## PC O-16:0

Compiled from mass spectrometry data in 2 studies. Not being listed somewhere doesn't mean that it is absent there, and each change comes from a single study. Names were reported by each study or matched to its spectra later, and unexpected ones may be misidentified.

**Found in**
blood plasma (Homo sapiens) | 1 study
U2OS cells (Homo sapiens) | 1 study
feces (microbial community with Homo sapiens) | 1 study